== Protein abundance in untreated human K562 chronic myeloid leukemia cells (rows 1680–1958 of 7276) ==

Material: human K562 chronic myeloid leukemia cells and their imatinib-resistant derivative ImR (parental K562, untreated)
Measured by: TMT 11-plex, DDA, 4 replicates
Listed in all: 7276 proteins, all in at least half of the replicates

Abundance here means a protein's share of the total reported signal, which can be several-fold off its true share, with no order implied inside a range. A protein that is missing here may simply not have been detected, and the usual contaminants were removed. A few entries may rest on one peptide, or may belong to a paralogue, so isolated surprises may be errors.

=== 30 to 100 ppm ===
Aladin (AAAS) [Q9NRG9]
Alanine--tRNA ligase, mitochondrial (AARS2) [Q5JTZ9]
Putative protein-lysine deacylase ABHD14B (ABHD14B) [Q96IU4]
Acetyl-CoA carboxylase 1 (ACACA) [Q13085]
Beta-adducin (ADD2) [P35612]
Activity-dependent neuroprotector homeobox protein (ADNP) [Q9H2P0]
Glycogen debranching enzyme (AGL) [P35573]
Adenylate kinase isoenzyme 1 (AK1) [P00568]
Adenylate kinase 2, mitochondrial (AK2) [P54819]
Aldo-keto reductase family 1 member C1 (AKR1C1) [Q04828]
Proline-rich AKT1 substrate 1 (AKT1S1) [Q96B36]
Delta-1-pyrroline-5-carboxylate dehydrogenase, mitochondrial (ALDH4A1) [P30038]
Annexin A6 (ANXA6) [P08133]
AP-1 complex subunit beta-1 (AP1B1) [Q10567]
AP-3 complex subunit mu-1 (AP3M1) [Q9Y2T2]
ADP-ribosylation factor 5 (ARF5) [P84085]
AT-rich interactive domain-containing protein 3A (ARID3A) [Q99856]
Armadillo repeat-containing protein 6 (ARMC6) [Q6NXE6]
V-type proton ATPase subunit S1 (ATP6AP1) [Q15904]
V-type proton ATPase 116 kDa subunit a 1 (ATP6V0A1) [Q93050]
Lipid droplet-regulating VLDL assembly factor AUP1 (AUP1) [Q9Y679]
BAR/IMD domain-containing adapter protein 2 (BAIAP2) [Q9UQB8]
Bromodomain-containing protein 7 (BRD7) [Q9NPI1]
Protein BUD31 homolog (BUD31) [P41223]
eIF5-mimic protein 2 (BZW1) [Q7L1Q6]
C2 domain-containing protein 5 (C2CD5) [Q86YS7]
Complement C4-A (C4A) [P0C0L4]
Caspase-3 (CASP3) [P42574]
Coiled-coil domain-containing protein 50 (CCDC50) [Q8IVM0]
CD2 antigen cytoplasmic tail-binding protein 2 (CD2BP2) [O95400]
CD44 antigen (CD44) [P16070]
CUGBP Elav-like family member 1 (CELF1) [Q92879]
Chromodomain-helicase-DNA-binding protein 1 (CHD1) [O14646]
Chromodomain-helicase-DNA-binding protein 2 (CHD2) [O14647]
Chitinase domain-containing protein 1 (CHID1) [Q9BWS9]
Probable cytosolic iron-sulfur protein assembly protein CIAO1 (CIAO1) [O76071]
Chloride intracellular channel protein 4 (CLIC4) [Q9Y696]
Putative lipid scramblase CLPTM1 (CLPTM1) [O96005]
ATP-dependent clpX-like chaperone, mitochondrial (CLPX) [O76031]
Protein canopy homolog 2 (CNPY2) [Q9Y2B0]
Cleavage and polyadenylation specificity factor subunit 3 (CPSF3) [Q9UKF6]
Carnitine O-palmitoyltransferase 2, mitochondrial (CPT2) [P23786]
Cytokine receptor-like factor 3 (CRLF3) [Q8IUI8]
Tyrosine-protein kinase CSK (CSK) [P41240]
Casein kinase I isoform alpha (CSNK1A1) [P48729]
Cleavage stimulation factor subunit 1 (CSTF1) [Q05048]
Cystathionine gamma-lyase (CTH) [P32929]
Cytoplasmic tRNA 2-thiolation protein 2 (CTU2) [Q2VPK5]
Cullin-3 (CUL3) [Q13618]
Cullin-5 (CUL5) [Q93034]
Homeobox protein cut-like 1 (CUX1) [P39880]
Cytochrome b5 type B (CYB5B) [O43169]
Lanosterol 14-alpha demethylase (CYP51A1) [Q16850]
Death-associated protein 1 (DAP) [P51397]
Phospholipase DDHD1 (DDHD1) [Q8NEL9]
ATP-dependent RNA helicase DDX24 (DDX24) [Q9GZR7]
ATP-dependent RNA helicase DDX54 (DDX54) [Q8TDD1]
Delta(24)-sterol reductase (DHCR24) [Q15392]
DNA methyltransferase 1-associated protein 1 (DMAP1) [Q9NPF5]
Deoxyribonuclease-2-alpha (DNASE2) [O00115]
Dolichol-phosphate mannosyltransferase subunit 1 (DPM1) [O60762]
Destrin (DSTN) [P60981]
Thymidylate kinase (DTYMK) [P23919]
Early endosome antigen 1 (EEA1) [Q15075]
Eukaryotic translation initiation factor 3 subunit K (EIF3K) [Q9UBQ5]
Elongator complex protein 1 (ELP1) [O95163]
Elongator complex protein 3 (ELP3) [Q9H9T3]
Ribosomal RNA small subunit methyltransferase NEP1 (EMG1) [Q92979]
Band 4.1-like protein 2 (EPB41L2) [O43491]
Epidermal growth factor receptor substrate 15-like 1 (EPS15L1) [Q9UBC2]
ELKS/Rab6-interacting/CAST family member 1 (ERC1) [Q8IUD2]
ESF1 homolog (ESF1) [Q9H501]
Exocyst complex component 2 (EXOC2) [Q96KP1]
Exosome complex component RRP4 (EXOSC2) [Q13868]
Exosome complex component RRP41 (EXOSC4) [Q9NPD3]
Exosome complex component RRP43 (EXOSC8) [Q96B26]
Junctional adhesion molecule A (F11R) [Q9Y624]
Fibulin-1 (FBLN1) [P23142]
Low affinity immunoglobulin gamma Fc region receptor II-a (FCGR2A) [P12318]
Protein FRG1 (FRG1) [Q14331]
RNA-binding protein FXR2 (FXR2) [P51116]
UDP-glucose 4-epimerase (GALE) [Q14376]
Gamma-glutamyl hydrolase (GGH) [Q92820]
Glutaminase kidney isoform, mitochondrial (GLS) [O94925]
Glutamine synthetase (GLUL) [P15104]
Guanine nucleotide-binding protein-like 1 (GNL1) [P36915]
COP9 signalosome complex subunit 1 (GPS1) [Q13098]
Glutathione S-transferase omega-1 (GSTO1) [P78417]
Beta-hexosaminidase subunit beta (HEXB) [P07686]
Biotin--protein ligase (HLCS) [P50747]
Hypoxanthine-guanine phosphoribosyltransferase (HPRT1) [P00492]
Estradiol 17-beta-dehydrogenase 11 (HSD17B11) [Q8NBQ5]
Insulin-like growth factor 2 mRNA-binding protein 2 (IGF2BP2) [Q9Y6M1]
Integrin-linked kinase-associated serine/threonine phosphatase 2C (ILKAP) [Q9H0C8]
Importin-11 (IPO11) [Q9UI26]
Ras GTPase-activating-like protein IQGAP2 (IQGAP2) [Q13576]
Kinase D-interacting substrate of 220 kDa (KIDINS220) [Q9ULH0]
Kinesin light chain 1 (KLC1) [Q07866]
Histone-lysine N-methyltransferase 2D (KMT2D) [O14686]
Kinectin (KTN1) [Q86UP2]
Leucine--tRNA ligase, mitochondrial (LARS2) [Q15031]
tRNA wybutosine-synthesizing protein 4 (LCMT2) [O60294]
DISP complex protein LRCH3 (LRCH3) [Q96II8]
Volume-regulated anion channel subunit LRRC8D (LRRC8D) [Q7L1W4]
Leukotriene A-4 hydrolase (LTA4H) [P09960]
Core histone macro-H2A.2 (MACROH2A2) [Q9P0M6]
Methylcrotonoyl-CoA carboxylase beta chain, mitochondrial (MCCC2) [Q9HCC0]
Midasin (MDN1) [Q9NU22]
7SK snRNA methylphosphate capping enzyme (MEPCE) [Q7L2J0]
[F-actin]-monooxygenase MICAL2 (MICAL2) [O94851]
MICOS complex subunit MIC13 (MICOS13) [Q5XKP0]
Migration and invasion enhancer 1 (MIEN1) [Q9BRT3]
Macrophage migration inhibitory factor (MIF) [P14174]
Protein Mis18-alpha (MIS18A) [Q9NYP9]
MMS19 nucleotide excision repair protein homolog (MMS19) [Q96T76]
Methylmalonyl-CoA mutase, mitochondrial (MMUT) [P22033]
Methylthioribose-1-phosphate isomerase (MRI1) [Q9BV20]
Large ribosomal subunit protein bL19m (MRPL19) [P49406]
Unconventional myosin-Id (MYO1D) [O94832]
Asparaginyl-tRNA synthetase (NARS2) [Q96I59]
Nuclear receptor corepressor 1 (NCOR1) [O75376]
NADH dehydrogenase [ubiquinone] flavoprotein 1, mitochondrial (NDUFV1) [P49821]
E3 ubiquitin-protein ligase NEDD4 (NEDD4) [P46934]
Serine/threonine-protein kinase Nek9 (NEK9) [Q8TD19]
NHL repeat-containing protein 2 (NHLRC2) [Q8NBF2]
Nucleolar complex protein 3 homolog (NOC3L) [Q8WTT2]
Nucleolar protein 10 (NOL10) [Q9BSC4]
Polynucleotide 5'-hydroxyl-kinase NOL9 (NOL9) [Q5SY16]
Nostrin (NOSTRIN) [Q8IVI9]
Nuclear receptor-binding protein (NRBP1) [Q9UHY1]
Ribosome biogenesis protein NSA2 homolog (NSA2) [O95478]
5'-nucleotidase domain-containing protein 1 (NT5DC1) [Q5TFE4]
NEDD8 ultimate buster 1 (NUB1) [Q9Y5A7]
Nuclear pore complex protein Nup107 (NUP107) [P57740]
Nuclear pore complex protein Nup160 (NUP160) [Q12769]
Nucleoporin Nup43 (NUP43) [Q8NFH3]
Nuclear pore complex protein Nup50 (NUP50) [Q9UKX7]
Nuclear pore complex protein Nup85 (NUP85) [Q9BW27]
Nuclear pore complex protein Nup88 (NUP88) [Q99567]
Prolyl 3-hydroxylase OGFOD1 (OGFOD1) [Q8N543]
UDP-N-acetylglucosamine--peptide N-acetylglucosaminyltransferase 110 kDa subunit (OGT) [O15294]
Mitochondrial inner membrane protein OXA1L (OXA1L) [Q15070]
Proteasomal ATPase-associated factor 1 (PAAF1) [Q9BRP4]
Polyadenylate-binding protein-interacting protein 1 (PAIP1) [Q9H074]
Bifunctional 3'-phosphoadenosine 5'-phosphosulfate synthase 1 (PAPSS1) [O43252]
Poly(A)-specific ribonuclease PARN (PARN) [O95453]
Protein pelota homolog (PELO) [Q9BRX2]
Proline-, glutamic acid- and leucine-rich protein 1 (PELP1) [Q8IZL8]
Peroxisomal ATPase PEX1 (PEX1) [O43933]
Phosphorylase b kinase regulatory subunit alpha, liver isoform (PHKA2) [P46019]
Phosphatidylinositol 5-phosphate 4-kinase type-2 alpha (PIP4K2A) [P48426]
Phosphatidylinositol transfer protein beta isoform (PITPNB) [P48739]
Procollagen-lysine,2-oxoglutarate 5-dioxygenase 1 (PLOD1) [Q02809]
Proteolipid protein 2 (PLP2) [Q04941]
Pyridoxal phosphate homeostasis protein (PLPBP) [O94903]
Polymerase delta-interacting protein 3 (POLDIP3) [Q9BY77]
DNA-directed RNA polymerases I and III subunit RPAC1 (POLR1C) [O15160]
DNA-directed RNA polymerase II subunit RPB1 (POLR2A) [P24928]
Inorganic pyrophosphatase 2, mitochondrial (PPA2) [Q9H2U2]
Peptidyl-prolyl cis-trans isomerase E (PPIE) [Q9UNP9]
Peptidyl-prolyl cis-trans isomerase-like 4 (PPIL4) [Q8WUA2]
Serine/threonine-protein phosphatase PP1-gamma catalytic subunit (PPP1CC) [P36873]
Nuclear inhibitor of protein phosphatase 1 (PPP1R8) [Q12972]
Serine/threonine-protein phosphatase 6 catalytic subunit (PPP6C) [O00743]
Peptidylprolyl isomerase domain and WD repeat-containing protein 1 (PPWD1) [Q96BP3]
Protein arginine N-methyltransferase 3 (PRMT3) [O60678]
Pre-mRNA-splicing factor 38B (PRPF38B) [Q5VTL8]
Phosphoribosyl pyrophosphate synthase-associated protein 2 (PRPSAP2) [O60256]
Protein PRRC2A (PRRC2A) [P48634]
26S proteasome non-ATPase regulatory subunit 11 (PSMD11) [O00231]
PSME3-interacting protein (PSME3IP1) [Q9GZU8]
Small ribosomal subunit protein mS39 (PTCD3) [Q96EY7]
Protein-tyrosine kinase 2-beta (PTK2B) [Q14289]
Transcriptional activator protein Pur-alpha (PURA) [Q00577]
Transcriptional regulator protein Pur-beta (PURB) [Q96QR8]
Paxillin (PXN) [P49023]
Queuosine 5'-phosphate N-glycosylase/hydrolase (QNG1) [Q5T6V5]
Ras-related protein Rab-21 (RAB21) [Q9UL25]
Ras-related protein Rab-5A (RAB5A) [P20339]
Rab-like protein 6 (RABL6) [Q3YEC7]
UV excision repair protein RAD23 homolog A (RAD23A) [P54725]
Ribonucleoprotein PTB-binding 1 (RAVER1) [Q8IY67]
RNA-binding protein 12B (RBM12B) [Q8IXT5]
RNA-binding protein 34 (RBM34) [P42696]
Replication factor C subunit 4 (RFC4) [P35249]
Ammonium transporter Rh type A (RHAG) [Q02094]
Ribonuclease T2 (RNASET2) [O00584]
mRNA cap guanine-N(7) methyltransferase (RNMT) [O43148]
Ribosome production factor 2 homolog (RPF2) [Q9H7B2]
Regulatory-associated protein of mTOR (RPTOR) [Q8N122]
Ras-related GTP-binding protein C (RRAGC) [Q9HB90]
Ribosomal RNA processing protein 1 homolog B (RRP1B) [Q14684]
RNA polymerase-associated protein RTF1 homolog (RTF1) [Q92541]
Small COPII coat GTPase SAR1A (SAR1A) [Q9NR31]
N-terminal kinase-like protein (SCYL1) [Q96KG9]
SCY1-like protein 2 (SCYL2) [Q6P3W7]
Translocation protein SEC62 (SEC62) [Q99442]
Septin-8 (SEPTIN8) [Q92599]
Sideroflexin-1 (SFXN1) [Q9H9B4]
Small glutamine-rich tetratricopeptide repeat-containing protein alpha (SGTA) [O43765]
Endophilin-B1 (SH3GLB1) [Q9Y371]
SHC SH2 domain-binding protein 1 (SHCBP1) [Q8NEM2]
Mitochondrial dicarboxylate carrier (SLC25A10) [Q9UBX3]
Solute carrier family 35 member F6 (SLC35F6) [Q8N357]
Sodium-coupled neutral amino acid symporter 1 (SLC38A1) [Q9H2H9]
Anion exchange protein 2 (SLC4A2) [P04920]
SAFB-like transcription modulator (SLTM) [Q9NWH9]
SWI/SNF-related matrix-associated actin-dependent regulator of chromatin subfamily B member 1 (SMARCB1) [Q12824]
Synaptosomal-associated protein 29 (SNAP29) [O95721]
Sorting nexin-9 (SNX9) [Q9Y5X1]
Msx2-interacting protein (SPEN) [Q96T58]
Serine palmitoyltransferase 2 (SPTLC2) [O15270]
Sterol regulatory element-binding protein 2 (SREBF2) [Q12772]
Signal recognition particle receptor subunit beta (SRPRB) [Q9Y5M8]
STAM-binding protein (STAMBP) [O95630]
Signal transducer and activator of transcription 1-alpha/beta (STAT1) [P42224]
Stromal interaction molecule 1 (STIM1) [Q13586]
Stimulator of interferon genes protein (STING1) [Q86WV6]
Spermatid perinuclear RNA-binding protein (STRBP) [Q96SI9]
Striatin (STRN) [O43815]
Succinate--CoA ligase [ADP-forming] subunit beta, mitochondrial (SUCLA2) [Q9P2R7]
Transcription elongation factor SPT6 (SUPT6H) [Q7KZ85]
Symplekin (SYMPK) [Q92797]
Serine/threonine-protein kinase TAO3 (TAOK3) [Q9H2K8]
TBC1 domain family member 15 (TBC1D15) [Q8TC07]
TBC1 domain family member 5 (TBC1D5) [Q92609]
F-box-like/WD repeat-containing protein TBL1XR1 (TBL1XR1) [Q9BZK7]
FAST kinase domain-containing protein 4 (TBRG4) [Q969Z0]
Transcription factor E2-alpha (TCF3) [P15923]
Telomeric repeat-binding factor 2 (TERF2) [Q15554]
THO complex subunit 1 (THOC1) [Q96FV9]
Tight junction protein 1 (TJP1) [Q07157]
Transmembrane 9 superfamily member 4 (TM9SF4) [Q92544]
Proton-transporting V-type ATPase complex assembly regulator TMEM9 (TMEM9) [Q9P0T7]
Tropomodulin-3 (TMOD3) [Q9NYL9]
182 kDa tankyrase-1-binding protein (TNKS1BP1) [Q9C0C2]
Target of EGR1 protein 1 (TOE1) [Q96GM8]
Mitochondrial import receptor subunit TOM34 (TOMM34) [Q15785]
DNA topoisomerase 3-alpha (TOP3A) [Q13472]
DNA topoisomerase 3-beta-1 (TOP3B) [O95985]
Tumor protein D54 (TPD52L2) [O43399]
Tripeptidyl-peptidase 2 (TPP2) [P29144]
Targeting protein for Xklp2 (TPX2) [Q9ULW0]
Thyroid receptor-interacting protein 6 (TRIP6) [Q15654]
tRNA (guanine(27)-N(2))-dimethyltransferase (TRMT1L) [Q7Z2T5]
Transient receptor potential cation channel subfamily V member 2 (TRPV2) [Q9Y5S1]
Tubulin beta-4A chain (TUBB4A) [P04350]
Tubulin gamma-1 chain (TUBG1) [P23258]
Alpha-taxilin (TXLNA) [P40222]
(E3-independent) E2 ubiquitin-conjugating enzyme (UBE2O) [Q9C0C9]
Ubiquitin-like domain-containing CTD phosphatase 1 (UBLCP1) [Q8WVY7]
Ubiquilin-4 (UBQLN4) [Q9NRR5]
E3 ubiquitin-protein ligase UHRF1 (UHRF1) [Q96T88]
Nucleolar pre-ribosomal-associated protein 1 (URB1) [O60287]
Uroporphyrinogen decarboxylase (UROD) [P06132]
Ubiquitin carboxyl-terminal hydrolase 9X (USP9X) [Q93008]
Probable U3 small nucleolar RNA-associated protein 11 (UTP11) [Q9Y3A2]
Utrophin (UTRN) [P46939]
Protein VAC14 homolog (VAC14) [Q08AM6]
Vesicle-associated membrane protein 7 (VAMP7) [P51809]
Vacuolar protein sorting-associated protein 11 homolog (VPS11) [Q9H270]
Vacuolar protein sorting-associated protein 52 homolog (VPS52) [Q8N1B4]
Actin-binding protein WASF2 (WASF2) [Q9Y6W5]
WW domain-binding protein 2 (WBP2) [Q969T9]
WAS/WASL-interacting protein family member 3 (WIPF3) [A6NGB9]
5'-3' exoribonuclease 2 (XRN2) [Q9H0D6]
Tyrosine-protein kinase Yes (YES1) [P07947]
Synaptobrevin homolog YKT6 (YKT6) [O15498]
Ubiquitin thioesterase OTU1 (YOD1) [Q5VVQ6]
YTH domain-containing family protein 3 (YTHDF3) [Q7Z739]
Transcriptional repressor protein YY1 (YY1) [P25490]
Zinc finger CCCH domain-containing protein 14 (ZC3H14) [Q6PJT7]
mRNA decay activator protein ZFP36L2 (ZFP36L2) [P47974]
Zinc finger matrin-type protein 2 (ZMAT2) [Q96NC0]
Zinc finger protein 239 (ZNF239) [Q16600]
Zinc finger protein 512 (ZNF512) [Q96ME7]
Cytoplasmic 60S subunit biogenesis factor ZNF622 (ZNF622) [Q969S3]
Zinc finger protein 638 (ZNF638) [Q14966]
Zinc finger protein 830 (ZNF830) [Q96NB3]